Title: Tram2 (Translocating chain-associated membrane protein 2), Mus musculus

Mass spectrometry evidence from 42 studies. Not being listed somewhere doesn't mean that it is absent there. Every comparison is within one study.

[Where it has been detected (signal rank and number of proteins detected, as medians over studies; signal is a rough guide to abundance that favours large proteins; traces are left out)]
• fibroblasts [rank 2900 of 7900 (1 study)]
• hepatoma cells [rank 3600 of 8600 (1 study)]
• embryonic fibroblasts [rank 3300 of 6700 (11 studies, middle half 3000 to 4300)]
• B16-F10 cells [rank 3800 of 7400 (1 study)]
• splenic red pulp macrophages [rank 3700 of 6400 (1 study)]
• cardiac outflow tract [rank 3700 of 6200 (1 study)]
• kidney [rank 4400 of 8200 (3 studies, 3000 to 6600)]
• small intestine [rank 4000 of 6900 (1 study)]
• peritoneal macrophages [rank 4200 of 6800 (1 study)]
• bEnd.3 cells [rank 3800 of 5600 (1 study)]
• kidney glomerulus [rank 4900 of 8800 (1 study)]
• podocytes [rank 4600 of 7400 (1 study)]
• liver [rank 4600 of 7300 (8 studies, middle half 3300 to 5200)]
• NIH-3T3 cells [rank 4500 of 6800 (1 study)]
• hepatocytes [rank 5000 of 7700 (2 studies, 4800 to 5200)]
• ovary [rank 5100 of 7900 (1 study)]
• CD8+ T cells [rank 5000 of 7700 (1 study)]
• lung fibroblasts [rank 4800 of 7100 (1 study)]
• visceral adipose tissue [rank 5500 of 8700 (1 study)]
• spleen [rank 5700 of 8500 (2 studies)]
• glomeruli [rank 6200 of 9700 (1 study)]
• subcutaneous adipose tissue [rank 5800 of 8700 (1 study)]
• spinal cord macrophages [rank 5800 of 8400 (1 study)]
• lung [rank 6600 of 9700 (1 study)]

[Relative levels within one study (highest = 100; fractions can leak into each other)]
• fractions of 4T1 cells: blebbisomes 100, 2800 g pellet 78, motile vesicles 76, large extracellular vesicles 33

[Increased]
• liver of adult male CD2F1 mice | C26 tumour-bearing cachexia vs PBS control, both vehicle-treated | 2× (n=4)
• lung tissue of mice | bleomycin-induced fibrosis at day 28 vs healthy day 0 | 1.6× (n=4)

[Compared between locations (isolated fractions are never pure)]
• extracellular vesicles from mouse 4T1 breast cancer cells | MoVes vs large EVs | 2× higher (n=3)

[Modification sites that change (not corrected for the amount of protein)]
• S332 phosphorylation (Q924Z5): ULK1/ULK2 double knockout mouse embryonic fibroblasts | HBSS starvation (1 h) vs fed DMEM, in ULK1-re-expressing cells | 1.5× higher (n=5)
• S332 phosphorylation (Q924Z5): mouse NIH3T3 cell clones stably expressing human Erk1 | day 3 vs day 1 after plating, wild-type Erk1 | 3.1× higher (n=3)
• S332 phosphorylation (Q924Z5): mouse NIH3T3 cell clones stably expressing human Erk1 | day 3 vs day 1 after plating, Erk1 R84S | 2.5× higher (n=3)
• S332 phosphorylation (Q924Z5): mouse NIH3T3 cell clones stably expressing human Erk1 | BVD-523 vs no inhibitor, Erk1 R84S, day 3 | 3.3× lower (n=3)